# Proteins in EPCAM-sorted human iPSC-derived pancreatic duct-like organoids cultured alone on chip (rows 1–429 of 3864)

Pancreatic duct-like organoids were made on a micro-well chip from human induced pluripotent stem cell-derived pancreatic progenitors. Cells were sorted for the epithelial surface marker EPCAM and cultured alone on the chip until day 34, then lysed whole. These organoids served as the monoculture reference for a co-culture with pancreatic stellate cells.

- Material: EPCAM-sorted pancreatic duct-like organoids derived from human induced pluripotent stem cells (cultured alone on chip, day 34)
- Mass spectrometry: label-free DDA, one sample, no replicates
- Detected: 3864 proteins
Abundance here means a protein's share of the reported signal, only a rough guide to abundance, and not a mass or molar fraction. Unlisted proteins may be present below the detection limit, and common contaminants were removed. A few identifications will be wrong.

1. Keratin, type II cytoskeletal 8 (KRT8) [35000 ppm]
2. Keratin, type I cytoskeletal 18 (KRT18) [25000 ppm]
3. Aldehyde dehydrogenase 1A1 (ALDH1A1) [24000 ppm]
4. Glyceraldehyde-3-phosphate dehydrogenase (GAPDH) [14000 ppm]
5. Alpha-actinin-4 (ACTN4) [12000 ppm]
6. Keratin, type I cytoskeletal 19 (KRT19) [12000 ppm]
7. Fatty acid synthase (FASN) [11000 ppm]
8. Alpha-enolase (ENO1) [8400 ppm]
9. Endoplasmin (HSP90B1) [7600 ppm]
10. Creatine kinase B-type (CKB) [7300 ppm]
11. Annexin A4 (ANXA4) [7300 ppm]
12. Protein disulfide-isomerase (P4HB) [7200 ppm]
13. 14-3-3 protein zeta/delta (YWHAZ) [7100 ppm]
14. Vimentin (VIM) [7100 ppm]
15. Glutathione S-transferase P (GSTP1) [6900 ppm]
16. Annexin A1 (ANXA1) [6900 ppm]
17. Annexin A5 (ANXA5) [6500 ppm]
18. Heat shock cognate 71 kDa protein (HSPA8) [6400 ppm]
19. L-lactate dehydrogenase B chain (LDHB) [6300 ppm]
20. Clathrin heavy chain 1 (CLTC) [6300 ppm]
21. Platelet-activating factor acetylhydrolase IB subunit alpha1 (PAFAH1B3) [6100 ppm]
22. Filamin-B (FLNB) [6000 ppm]
23. Pyruvate kinase PKM (PKM) [5700 ppm]
24. Brefeldin A-inhibited guanine nucleotide-exchange protein 2 (ARFGEF2) [5400 ppm]
25. ATP synthase F(1) complex subunit beta, mitochondrial (ATP5F1B) [5400 ppm]
26. Phosphoglycerate kinase 1 (PGK1) [5400 ppm]
27. Calreticulin (CALR) [5400 ppm]
28. Ubiquitin-like modifier-activating enzyme 1 (UBA1) [5200 ppm]
29. Protein S100-A6 (S100A6) [5200 ppm]
30. Spectrin alpha chain, non-erythrocytic 1 (SPTAN1) [5100 ppm]
31. Annexin A2 (ANXA2) [5100 ppm]
32. Cathepsin D (CTSD) [5000 ppm]
33. Fructose-bisphosphate aldolase A (ALDOA) [5000 ppm]
34. Neutral alpha-glucosidase AB (GANAB) [4700 ppm]
35. Transitional endoplasmic reticulum ATPase (VCP) [4600 ppm]
36. Endoplasmic reticulum chaperone BiP (HSPA5) [4500 ppm]
37. Gelsolin (GSN) [4300 ppm]
38. Protein S100-A11 (S100A11) [4200 ppm]
39. Serine protease 1 (PRSS1) [4200 ppm]
40. Malate dehydrogenase, mitochondrial (MDH2) [4200 ppm]
41. Chloride intracellular channel protein 1 (CLIC1) [4000 ppm]
42. Peroxiredoxin-6 (PRDX6) [3800 ppm]
43. Cofilin-1 (CFL1) [3600 ppm]
44. 14-3-3 protein epsilon (YWHAE) [3600 ppm]
45. Transgelin-2 (TAGLN2) [3600 ppm]
46. Cytosolic 10-formyltetrahydrofolate dehydrogenase (ALDH1L1) [3500 ppm]
47. Triosephosphate isomerase (TPI1) [3500 ppm]
48. Nucleoplasmin-3 (NPM3) [3400 ppm]
49. ATP synthase F(1) complex subunit alpha, mitochondrial (ATP5F1A) [3400 ppm]
50. L-lactate dehydrogenase A chain (LDHA) [3300 ppm]
51. Heat shock 70 kDa protein 1B (HSPA1B) [3300 ppm]
52. 6-phosphogluconate dehydrogenase, decarboxylating (PGD) [3200 ppm]
53. Cullin-associated NEDD8-dissociated protein 1 (CAND1) [3200 ppm]
54. Stress-70 protein, mitochondrial (HSPA9) [3100 ppm]
55. Vinculin (VCL) [3100 ppm]
56. Adenosylhomocysteinase (AHCY) [3000 ppm]
57. Isocitrate dehydrogenase [NADP] cytoplasmic (IDH1) [3000 ppm]
58. Elongation factor 2 (EEF2) [2900 ppm]
59. Non-selective voltage-gated ion channel VDAC1 (VDAC1) [2800 ppm]
60. Heterogeneous nuclear ribonucleoprotein K (HNRNPK) [2700 ppm]
61. 60 kDa heat shock protein, mitochondrial (HSPD1) [2700 ppm]
62. Galectin-3 (LGALS3) [2700 ppm]
63. Trafficking protein particle complex subunit 12 (TRAPPC12) [2700 ppm]
64. Peroxiredoxin-1 (PRDX1) [2600 ppm]
65. D-3-phosphoglycerate dehydrogenase (PHGDH) [2600 ppm]
66. Desmoplakin (DSP) [2600 ppm]
67. Transketolase (TKT) [2600 ppm]
68. Non-selective voltage-gated ion channel VDAC2 (VDAC2) [2600 ppm]
69. Peroxiredoxin-2 (PRDX2) [2600 ppm]
70. Serpin B6 (SERPINB6) [2400 ppm]
71. Histone H4 (H4C1) [2300 ppm]
72. Cytoplasmic dynein 1 heavy chain 1 (DYNC1H1) [2300 ppm]
73. Hydroxymethylglutaryl-CoA synthase, mitochondrial (HMGCS2) [2200 ppm]
74. Calnexin (CANX) [2200 ppm]
75. Golgin subfamily B member 1 (GOLGB1) [2200 ppm]
76. Heterogeneous nuclear ribonucleoproteins A2/B1 (HNRNPA2B1) [2200 ppm]
77. Heat shock protein HSP 90-beta (HSP90AB1) [2200 ppm]
78. Fatty acid-binding protein, liver (FABP1) [2100 ppm]
79. Protein disulfide-isomerase A6 (PDIA6) [2100 ppm]
80. Lactoylglutathione lyase (GLO1) [2100 ppm]
81. Annexin A3 (ANXA3) [2100 ppm]
82. WD repeat-containing protein 1 (WDR1) [2100 ppm]
83. Junction plakoglobin (JUP) [2000 ppm]
84. Proteasome activator complex subunit 2 (PSME2) [2000 ppm]
85. Villin-1 (VIL1) [2000 ppm]
86. Puromycin-sensitive aminopeptidase (NPEPPS) [2000 ppm]
87. Protein disulfide-isomerase A3 (PDIA3) [1900 ppm]
88. Filamin-A (FLNA) [1900 ppm]
89. Plectin (PLEC) [1900 ppm]
90. ATP-citrate synthase (ACLY) [1900 ppm]
91. Spectrin beta chain, non-erythrocytic 1 (SPTBN1) [1900 ppm]
92. Transaldolase (TALDO1) [1900 ppm]
93. Myosin-9 (MYH9) [1900 ppm]
94. Aconitate hydratase, mitochondrial (ACO2) [1800 ppm]
95. UDP-glucose 6-dehydrogenase (UGDH) [1800 ppm]
96. Glutathione S-transferase omega-1 (GSTO1) [1700 ppm]
97. Heterogeneous nuclear ribonucleoprotein A1 (HNRNPA1) [1700 ppm]
98. Inactive tyrosine-protein kinase 7 (PTK7) [1700 ppm]
99. Peptidyl-prolyl cis-trans isomerase A (PPIA) [1700 ppm]
100. T-complex protein 1 subunit theta (CCT8) [1700 ppm]
101. Acetyl-CoA acetyltransferase, cytosolic (ACAT2) [1600 ppm]
102. Exportin-2 (CSE1L) [1600 ppm]
103. Small ribosomal subunit protein uS2 (RPSA) [1600 ppm]
104. Rab GDP dissociation inhibitor beta (GDI2) [1600 ppm]
105. Beta-hexosaminidase subunit beta (HEXB) [1600 ppm]
106. Malate dehydrogenase, cytoplasmic (MDH1) [1600 ppm]
107. Ferritin light chain (FTL) [1600 ppm]
108. T-complex protein 1 subunit beta (CCT2) [1600 ppm]
109. Tubulin beta chain (TUBB) [1500 ppm]
110. Phosphatidylethanolamine-binding protein 1 (PEBP1) [1500 ppm]
111. 14-3-3 protein theta (YWHAQ) [1500 ppm]
112. Calponin-3 (CNN3) [1500 ppm]
113. Fructose-bisphosphate aldolase B (ALDOB) [1400 ppm]
114. Sulfide:quinone oxidoreductase, mitochondrial (SQOR) [1400 ppm]
115. DNA-dependent protein kinase catalytic subunit (PRKDC) [1400 ppm]
116. Heat shock protein HSP 90-alpha (HSP90AA1) [1400 ppm]
117. Integrin beta-1 (ITGB1) [1400 ppm]
118. Leucine-rich PPR motif-containing protein, mitochondrial (LRPPRC) [1400 ppm]
119. Aminopeptidase N (ANPEP) [1400 ppm]
120. Ornithine aminotransferase, mitochondrial (OAT) [1300 ppm]
121. 5'-3' exonuclease PLD3 (PLD3) [1300 ppm]
122. Serpin H1 (SERPINH1) [1300 ppm]
123. Small ribosomal subunit protein RACK1 (RACK1) [1300 ppm]
124. Glucosidase 2 subunit beta (PRKCSH) [1300 ppm]
125. Ubiquitin carboxyl-terminal hydrolase 10 (USP10) [1300 ppm]
126. T-complex protein 1 subunit epsilon (CCT5) [1300 ppm]
127. Serum paraoxonase/arylesterase 2 (PON2) [1200 ppm]
128. Dihydropyrimidinase-related protein 2 (DPYSL2) [1200 ppm]
129. T-complex protein 1 subunit eta (CCT7) [1200 ppm]
130. Cytosolic non-specific dipeptidase (CNDP2) [1200 ppm]
131. Aspartate aminotransferase, mitochondrial (GOT2) [1200 ppm]
132. Programmed cell death 6-interacting protein (PDCD6IP) [1200 ppm]
133. Neuroblast differentiation-associated protein AHNAK (AHNAK) [1200 ppm]
134. Poly(rC)-binding protein 1 (PCBP1) [1200 ppm]
135. Major vault protein (MVP) [1200 ppm]
136. Ras GTPase-activating-like protein IQGAP1 (IQGAP1) [1200 ppm]
137. Citrate synthase, mitochondrial (CS) [1200 ppm]
138. Fascin (FSCN1) [1200 ppm]
139. X-ray repair cross-complementing protein 6 (XRCC6) [1200 ppm]
140. Prosaposin (PSAP) [1200 ppm]
141. Calbindin (CALB1) [1200 ppm]
142. Tripeptidyl-peptidase 1 (TPP1) [1100 ppm]
143. Chloride intracellular channel protein 4 (CLIC4) [1100 ppm]
144. Profilin-1 (PFN1) [1100 ppm]
145. X-ray repair cross-complementing protein 5 (XRCC5) [1100 ppm]
146. Reticulon-4 (RTN4) [1100 ppm]
147. 14-3-3 protein beta/alpha (YWHAB) [1100 ppm]
148. Protein SET (SET) [1100 ppm]
149. Heat shock 70 kDa protein 4 (HSPA4) [1100 ppm]
150. Large ribosomal subunit protein eL6 (RPL6) [1100 ppm]
151. Histone H2A type 2-C (H2AC20) [1100 ppm]
152. Epithelial cell adhesion molecule (EPCAM) [1100 ppm]
153. Importin subunit beta-1 (KPNB1) [1100 ppm]
154. Acid ceramidase (ASAH1) [1100 ppm]
155. Dolichyl-diphosphooligosaccharide--protein glycosyltransferase subunit 2 (RPN2) [1100 ppm]
156. Dolichyl-diphosphooligosaccharide--protein glycosyltransferase subunit 1 (RPN1) [1100 ppm]
157. Glutathione synthetase (GSS) [1100 ppm]
158. Large ribosomal subunit protein uL10 (RPLP0) [1000 ppm]
159. Cadherin-17 (CDH17) [1000 ppm]
160. Amino acid transporter heavy chain SLC3A2 (SLC3A2) [1000 ppm]
161. UDP-glucose:glycoprotein glucosyltransferase 1 (UGGT1) [1000 ppm]
162. Enhancer of mRNA-decapping protein 4 (EDC4) [1000 ppm]
163. Delta-1-pyrroline-5-carboxylate synthase (ALDH18A1) [1000 ppm]
164. Glucose-6-phosphate isomerase (GPI) [1000 ppm]
165. N-sulphoglucosamine sulphohydrolase (SGSH) [1000 ppm]
166. T-complex protein 1 subunit delta (CCT4) [1000 ppm]
167. Dipeptidyl peptidase 4 (DPP4) [1000 ppm]
168. Heterogeneous nuclear ribonucleoprotein U (HNRNPU) [1000 ppm]
169. Elongation factor 1-gamma (EEF1G) [990 ppm]
170. Inositol polyphosphate 1-phosphatase (INPP1) [990 ppm]
171. Protein disulfide-isomerase A4 (PDIA4) [980 ppm]
172. 14-3-3 protein gamma (YWHAG) [970 ppm]
173. Farnesyl pyrophosphate synthase (FDPS) [960 ppm]
174. Collagen alpha-3(VI) chain (COL6A3) [960 ppm]
175. Bifunctional purine biosynthesis protein ATIC (ATIC) [960 ppm]
176. ATP-dependent RNA helicase A (DHX9) [950 ppm]
177. Prohibitin 1 (PHB1) [950 ppm]
178. Glutamate dehydrogenase 1, mitochondrial (GLUD1) [950 ppm]
179. 15-hydroxyprostaglandin dehydrogenase [NAD(+)] (HPGD) [930 ppm]
180. Vesicular integral-membrane protein VIP36 (LMAN2) [930 ppm]
181. Dipeptidyl peptidase 3 (DPP3) [930 ppm]
182. Carbonic anhydrase 2 (CA2) [930 ppm]
183. Alpha-aminoadipic semialdehyde dehydrogenase (ALDH7A1) [930 ppm]
184. Small ribosomal subunit protein uS5 (RPS2) [930 ppm]
185. Thioredoxin-dependent peroxide reductase, mitochondrial (PRDX3) [910 ppm]
186. Vacuolar protein sorting-associated protein 35 (VPS35) [910 ppm]
187. Endoplasmic reticulum resident protein 44 (ERP44) [910 ppm]
188. Glutamine--tRNA ligase (QARS1) [900 ppm]
189. Serine/threonine-protein phosphatase 2A 65 kDa regulatory subunit A alpha isoform (PPP2R1A) [900 ppm]
190. Hydroxymethylglutaryl-CoA synthase, cytoplasmic (HMGCS1) [900 ppm]
191. Heterogeneous nuclear ribonucleoproteins C1/C2 (HNRNPC) [900 ppm]
192. UTP--glucose-1-phosphate uridylyltransferase (UGP2) [890 ppm]
193. Nuclear mitotic apparatus protein 1 (NUMA1) [890 ppm]
194. Phosphoserine aminotransferase (PSAT1) [890 ppm]
195. Large ribosomal subunit protein eL8 (RPL7A) [880 ppm]
196. Cell division control protein 42 homolog (CDC42) [880 ppm]
197. Dolichyl-diphosphooligosaccharide--protein glycosyltransferase 48 kDa subunit (DDOST) [880 ppm]
198. Calmodulin-3 (CALM3) [870 ppm]
199. Alpha-actinin-1 (ACTN1) [870 ppm]
200. Prelamin-A/C (LMNA) [870 ppm]
201. Ubiquitin-conjugating enzyme E2 N (UBE2N) [860 ppm]
202. Coatomer subunit gamma-1 (COPG1) [860 ppm]
203. Large ribosomal subunit protein uL3 (RPL3) [850 ppm]
204. T-complex protein 1 subunit alpha (TCP1) [850 ppm]
205. Sodium/potassium-transporting ATPase subunit alpha-1 (ATP1A1) [850 ppm]
206. Alcohol dehydrogenase class-3 (ADH5) [840 ppm]
207. Elongation factor 1-alpha 1 (EEF1A1) [840 ppm]
208. Beta-galactosidase (GLB1) [830 ppm]
209. Glycine amidinotransferase, mitochondrial (GATM) [830 ppm]
210. Lanosterol synthase (LSS) [830 ppm]
211. Nucleophosmin (NPM1) [830 ppm]
212. Nucleoside diphosphate kinase B (NME2) [820 ppm]
213. Nucleolin (NCL) [820 ppm]
214. 26S proteasome non-ATPase regulatory subunit 2 (PSMD2) [810 ppm]
215. Trifunctional enzyme subunit alpha, mitochondrial (HADHA) [790 ppm]
216. Aldo-keto reductase family 1 member A1 (AKR1A1) [790 ppm]
217. Acylamino-acid-releasing enzyme (APEH) [790 ppm]
218. Small ribosomal subunit protein uS4 (RPS9) [780 ppm]
219. Calpain-2 catalytic subunit (CAPN2) [770 ppm]
220. Large ribosomal subunit protein eL18 (RPL18) [770 ppm]
221. Nicotinate-nucleotide pyrophosphorylase [carboxylating] (QPRT) [770 ppm]
222. Ubiquitin carboxyl-terminal hydrolase isozyme L1 (UCHL1) [760 ppm]
223. Fumarate hydratase, mitochondrial (FH) [760 ppm]
224. Small ribosomal subunit protein eS4, X isoform (RPS4X) [760 ppm]
225. Calumenin (CALU) [760 ppm]
226. Sarcoplasmic/endoplasmic reticulum calcium ATPase 2 (ATP2A2) [760 ppm]
227. Anterior gradient protein 2 homolog (AGR2) [760 ppm]
228. Large ribosomal subunit protein uL4 (RPL4) [750 ppm]
229. Dihydrolipoyl dehydrogenase, mitochondrial (DLD) [750 ppm]
230. Stathmin (STMN1) [750 ppm]
231. Nuclear transport factor 2 (NUTF2) [750 ppm]
232. T-complex protein 1 subunit zeta (CCT6A) [740 ppm]
233. Transmembrane emp24 domain-containing protein 10 (TMED10) [740 ppm]
234. Proteasome subunit alpha type-1 (PSMA1) [740 ppm]
235. Small ribosomal subunit protein uS3 (RPS3) [740 ppm]
236. Hypoxia up-regulated protein 1 (HYOU1) [730 ppm]
237. Adenylyl cyclase-associated protein 1 (CAP1) [730 ppm]
238. B-cell receptor-associated protein 31 (BCAP31) [730 ppm]
239. Lysosome membrane protein 2 (SCARB2) [730 ppm]
240. Delta(3,5)-Delta(2,4)-dienoyl-CoA isomerase, mitochondrial (ECH1) [730 ppm]
241. Glucose-6-phosphate 1-dehydrogenase (G6PD) [730 ppm]
242. Phosphoglycerate mutase 1 (PGAM1) [720 ppm]
243. Aspartate aminotransferase, cytoplasmic (GOT1) [720 ppm]
244. Sorbitol dehydrogenase (SORD) [720 ppm]
245. Ras-related protein Rab-7a (RAB7A) [720 ppm]
246. Acidic leucine-rich nuclear phosphoprotein 32 family member A (ANP32A) [710 ppm]
247. Adipocyte plasma membrane-associated protein (APMAP) [710 ppm]
248. Glutathione reductase, mitochondrial (GSR) [710 ppm]
249. Keratin, type I cytoskeletal 20 (KRT20) [710 ppm]
250. Heme-binding protein 2 (HEBP2) [700 ppm]
251. Glycogen phosphorylase, brain form (PYGB) [700 ppm]
252. Plasminogen activator inhibitor 2 (SERPINB2) [700 ppm]
253. Hexokinase-1 (HK1) [700 ppm]
254. 3'(2'),5'-bisphosphate nucleotidase 1 (BPNT1) [700 ppm]
255. DNA replication licensing factor MCM6 (MCM6) [700 ppm]
256. Phosphoacetylglucosamine mutase (PGM3) [700 ppm]
257. Cytoskeleton-associated protein 4 (CKAP4) [690 ppm]
258. Microtubule-associated protein 4 (MAP4) [690 ppm]
259. Lysosome-associated membrane glycoprotein 1 (LAMP1) [690 ppm]
260. Gamma-glutamyl hydrolase (GGH) [680 ppm]
261. Trifunctional enzyme subunit beta, mitochondrial (HADHB) [680 ppm]
262. Isoleucine--tRNA ligase, mitochondrial (IARS2) [680 ppm]
263. Large ribosomal subunit protein P1 (RPLP1) [680 ppm]
264. NADPH--cytochrome P450 reductase (POR) [680 ppm]
265. Solute carrier family 25 member 3 (SLC25A3) [670 ppm]
266. Destrin (DSTN) [670 ppm]
267. Transcription intermediary factor 1-beta (TRIM28) [670 ppm]
268. Transmembrane emp24 domain-containing protein 9 (TMED9) [660 ppm]
269. Aldehyde dehydrogenase, mitochondrial (ALDH2) [660 ppm]
270. Integrin alpha-V (ITGAV) [660 ppm]
271. ADP-ribosylation factor 4 (ARF4) [650 ppm]
272. Nicotinamide phosphoribosyltransferase (NAMPT) [650 ppm]
273. NADH-cytochrome b5 reductase 3 (CYB5R3) [650 ppm]
274. 4-trimethylaminobutyraldehyde dehydrogenase (ALDH9A1) [650 ppm]
275. Testin (TES) [650 ppm]
276. General vesicular transport factor p115 (USO1) [650 ppm]
277. Leukotriene A-4 hydrolase (LTA4H) [640 ppm]
278. Cathepsin B (CTSB) [640 ppm]
279. Exportin-1 (XPO1) [630 ppm]
280. Heterogeneous nuclear ribonucleoprotein M (HNRNPM) [630 ppm]
281. Lysosomal protective protein (CTSA) [630 ppm]
282. ERO1-like protein alpha (ERO1A) [630 ppm]
283. Lupus La protein (SSB) [630 ppm]
284. 26S proteasome non-ATPase regulatory subunit 1 (PSMD1) [620 ppm]
285. Talin-1 (TLN1) [620 ppm]
286. T-complex protein 1 subunit gamma (CCT3) [620 ppm]
287. Isopentenyl-diphosphate Delta-isomerase 1 (IDI1) [620 ppm]
288. Inositol-3-phosphate synthase 1 (ISYNA1) [620 ppm]
289. Prenylcysteine oxidase 1 (PCYOX1) [610 ppm]
290. Adenylate kinase 2, mitochondrial (AK2) [610 ppm]
291. Alanine--tRNA ligase, cytoplasmic (AARS1) [610 ppm]
292. Electron transfer flavoprotein subunit alpha, mitochondrial (ETFA) [610 ppm]
293. MICOS complex subunit MIC60 (IMMT) [610 ppm]
294. Very long-chain specific acyl-CoA dehydrogenase, mitochondrial (ACADVL) [600 ppm]
295. Myristoylated alanine-rich C-kinase substrate (MARCKS) [600 ppm]
296. Lysosome-associated membrane glycoprotein 2 (LAMP2) [600 ppm]
297. Glyoxalase domain-containing protein 4 (GLOD4) [600 ppm]
298. Non-selective voltage-gated ion channel VDAC3 (VDAC3) [590 ppm]
299. Xaa-Pro aminopeptidase 1 (XPNPEP1) [590 ppm]
300. Prolyl endopeptidase (PREP) [590 ppm]
301. Aminopeptidase B (RNPEP) [590 ppm]
302. Myoferlin (MYOF) [590 ppm]
303. Filamin-C (FLNC) [590 ppm]
304. Ezrin (EZR) [590 ppm]
305. DNA damage-binding protein 1 (DDB1) [580 ppm]
306. Transferrin receptor protein 1 (TFRC) [580 ppm]
307. 2,4-dienoyl-CoA reductase [(3E)-enoyl-CoA-producing], mitochondrial (DECR1) [580 ppm]
308. Large ribosomal subunit protein uL30 (RPL7) [580 ppm]
309. Rho GDP-dissociation inhibitor 1 (ARHGDIA) [580 ppm]
310. Serine hydroxymethyltransferase, mitochondrial (SHMT2) [580 ppm]
311. Proteasome subunit beta type-2 (PSMB2) [580 ppm]
312. 6-phosphogluconolactonase (PGLS) [570 ppm]
313. Ubiquitin carboxyl-terminal hydrolase 5 (USP5) [570 ppm]
314. Polypyrimidine tract-binding protein 1 (PTBP1) [570 ppm]
315. Heterochromatin protein 1-binding protein 3 (HP1BP3) [570 ppm]
316. Epoxide hydrolase 1 (EPHX1) [570 ppm]
317. Interleukin enhancer-binding factor 3 (ILF3) [560 ppm]
318. Importin-5 (IPO5) [560 ppm]
319. Protein ERGIC-53 (LMAN1) [560 ppm]
320. Peptidyl-prolyl cis-trans isomerase FKBP10 (FKBP10) [560 ppm]
321. Receptor expression-enhancing protein 6 (REEP6) [550 ppm]
322. Adenine phosphoribosyltransferase (APRT) [550 ppm]
323. Asparagine--tRNA ligase, cytoplasmic (NARS1) [550 ppm]
324. Large ribosomal subunit protein P2 (RPLP2) [550 ppm]
325. Thioredoxin reductase 1, cytoplasmic (TXNRD1) [550 ppm]
326. 7-dehydrocholesterol reductase (DHCR7) [550 ppm]
327. Activator of 90 kDa heat shock protein ATPase homolog 1 (AHSA1) [540 ppm]
328. Prohibitin-2 (PHB2) [540 ppm]
329. Ras-related protein Rab-1A (RAB1A) [540 ppm]
330. Cation-independent mannose-6-phosphate receptor (IGF2R) [540 ppm]
331. C-1-tetrahydrofolate synthase, cytoplasmic (MTHFD1) [540 ppm]
332. Tropomyosin alpha-4 chain (TPM4) [540 ppm]
333. Proteasome activator complex subunit 1 (PSME1) [540 ppm]
334. Coatomer subunit alpha (COPA) [530 ppm]
335. Large ribosomal subunit protein uL13 (RPL13A) [530 ppm]
336. Diphosphomevalonate decarboxylase (MVD) [530 ppm]
337. Mucin-13 (MUC13) [530 ppm]
338. Myeloid-derived growth factor (MYDGF) [530 ppm]
339. Large ribosomal subunit protein uL1 (RPL10A) [520 ppm]
340. Annexin A6 (ANXA6) [520 ppm]
341. Prothymosin alpha (PTMA) [520 ppm]
342. Cytochrome b-c1 complex subunit 2, mitochondrial (UQCRC2) [520 ppm]
343. Beta-hexosaminidase subunit alpha (HEXA) [520 ppm]
344. Collagen alpha-1(VI) chain (COL6A1) [510 ppm]
345. Eukaryotic initiation factor 4A-I (EIF4A1) [510 ppm]
346. Succinate--CoA ligase [GDP-forming] subunit beta, mitochondrial (SUCLG2) [510 ppm]
347. Protein S100-P (S100P) [510 ppm]
348. Large ribosomal subunit protein uL2 (RPL8) [510 ppm]
349. GTP:AMP phosphotransferase AK3, mitochondrial (AK3) [500 ppm]
350. Calpain-1 catalytic subunit (CAPN1) [500 ppm]
351. NPC intracellular cholesterol transporter 2 (NPC2) [500 ppm]
352. Small ribosomal subunit protein uS17 (RPS11) [500 ppm]
353. Large ribosomal subunit protein uL11 (RPL12) [500 ppm]
354. Integrin alpha-2 (ITGA2) [500 ppm]
355. 3-hydroxyacyl-CoA dehydrogenase type-2 (HSD17B10) [500 ppm]
356. Interleukin enhancer-binding factor 2 (ILF2) [490 ppm]
357. Poly(A)-specific ribonuclease PARN (PARN) [490 ppm]
358. Actin-related protein 3 (ACTR3) [490 ppm]
359. Heterogeneous nuclear ribonucleoprotein L (HNRNPL) [490 ppm]
360. Peptidyl-prolyl cis-trans isomerase B (PPIB) [490 ppm]
361. Glutaminase kidney isoform, mitochondrial (GLS) [490 ppm]
362. Cytochrome b-c1 complex subunit 1, mitochondrial (UQCRC1) [490 ppm]
363. F-actin-capping protein subunit beta (CAPZB) [490 ppm]
364. V-type proton ATPase catalytic subunit A (ATP6V1A) [480 ppm]
365. 26S proteasome non-ATPase regulatory subunit 11 (PSMD11) [480 ppm]
366. Synaptic vesicle membrane protein VAT-1 homolog (VAT1) [480 ppm]
367. Stomatin-like protein 2, mitochondrial (STOML2) [480 ppm]
368. Parkinson disease protein 7 (PARK7) [470 ppm]
369. L-xylulose reductase (DCXR) [470 ppm]
370. Copine-1 (CPNE1) [470 ppm]
371. Large ribosomal subunit protein eL15 (RPL15) [470 ppm]
372. S-formylglutathione hydrolase (ESD) [470 ppm]
373. Polyadenylate-binding protein 1 (PABPC1) [470 ppm]
374. 26S proteasome non-ATPase regulatory subunit 13 (PSMD13) [470 ppm]
375. Insulin-like growth factor 2 mRNA-binding protein 1 (IGF2BP1) [460 ppm]
376. Very-long-chain (3R)-3-hydroxyacyl-CoA dehydratase 3 (HACD3) [460 ppm]
377. Proliferating cell nuclear antigen (PCNA) [460 ppm]
378. Pyridoxal kinase (PDXK) [460 ppm]
379. Ubiquitin thioesterase OTUB1 (OTUB1) [460 ppm]
380. Tissue alpha-L-fucosidase (FUCA1) [460 ppm]
381. 2-oxoglutarate dehydrogenase complex component E1 (OGDH) [460 ppm]
382. Lactadherin (MFGE8) [460 ppm]
383. Drebrin (DBN1) [450 ppm]
384. Far upstream element-binding protein 2 (KHSRP) [450 ppm]
385. Ubiquitin-like modifier-activating enzyme 6 (UBA6) [450 ppm]
386. Sterol-4-alpha-carboxylate 3-dehydrogenase, decarboxylating (NSDHL) [450 ppm]
387. Rhophilin-2 (RHPN2) [450 ppm]
388. SUMO-activating enzyme subunit 2 (UBA2) [450 ppm]
389. Electron transfer flavoprotein subunit beta (ETFB) [440 ppm]
390. Ras-related protein Rab-10 (RAB10) [440 ppm]
391. Calpain small subunit 1 (CAPNS1) [440 ppm]
392. Cytosol aminopeptidase (LAP3) [440 ppm]
393. Stress-induced-phosphoprotein 1 (STIP1) [440 ppm]
394. Aldo-keto reductase family 1 member B1 (AKR1B1) [440 ppm]
395. Protein transport protein Sec31A (SEC31A) [440 ppm]
396. Cytoplasmic aconitate hydratase (ACO1) [430 ppm]
397. Ribonuclease inhibitor (RNH1) [430 ppm]
398. Lysosomal Pro-X carboxypeptidase (PRCP) [430 ppm]
399. ATP synthase peripheral stalk subunit b, mitochondrial (ATP5PB) [430 ppm]
400. Heterogeneous nuclear ribonucleoprotein A3 (HNRNPA3) [430 ppm]
401. Single-stranded DNA-binding protein, mitochondrial (SSBP1) [430 ppm]
402. Brain acid soluble protein 1 (BASP1) [430 ppm]
403. Xaa-Pro dipeptidase (PEPD) [430 ppm]
404. Endoplasmic reticulum transmembrane helix translocase (ATP13A1) [430 ppm]
405. Membrane-associated progesterone receptor component 1 (PGRMC1) [430 ppm]
406. Tubulin alpha-4A chain (TUBA4A) [430 ppm]
407. Protein-L-isoaspartate(D-aspartate) O-methyltransferase (PCMT1) [430 ppm]
408. GTP-binding nuclear protein Ran (RAN) [430 ppm]
409. Translocon-associated protein subunit delta (SSR4) [420 ppm]
410. Actin-related protein 2/3 complex subunit 2 (ARPC2) [420 ppm]
411. Parathymosin (PTMS) [420 ppm]
412. V-type proton ATPase subunit B, brain isoform (ATP6V1B2) [420 ppm]
413. Transmembrane emp24 domain-containing protein 4 (TMED4) [420 ppm]
414. Kinectin (KTN1) [420 ppm]
415. Thioredoxin domain-containing protein 5 (TXNDC5) [420 ppm]
416. Catenin alpha-1 (CTNNA1) [420 ppm]
417. Small ribosomal subunit protein uS15 (RPS13) [410 ppm]
418. Small ribosomal subunit protein eS8 (RPS8) [410 ppm]
419. Coatomer subunit beta' (COPB2) [410 ppm]
420. Ribosome-binding protein 1 (RRBP1) [410 ppm]
421. NSFL1 cofactor p47 (NSFL1C) [410 ppm]
422. Dynamin-binding protein (DNMBP) [410 ppm]
423. Splicing factor 3B subunit 3 (SF3B3) [410 ppm]
424. Dual E2 ubiquitin-conjugating enzyme/E3 ubiquitin-protein ligase BIRC6 (BIRC6) [410 ppm]
425. Transgelin (TAGLN) [410 ppm]
426. Small ribosomal subunit protein uS9 (RPS16) [410 ppm]
427. Multifunctional protein CAD (CAD) [410 ppm]
428. Poly(rC)-binding protein 2 (PCBP2) [410 ppm]
429. Annexin A7 (ANXA7) [410 ppm]

Keratins 8, 18 and 19 and aldehyde dehydrogenase 1A1 are among the most abundant proteins, consistent with ductal epithelium. Trypsin-1 (PRSS1) is also detected at an appreciable level. EPCAM marks pancreatic epithelium in general, so endocrine-like and acinar-like cells would pass the sort along with duct cells.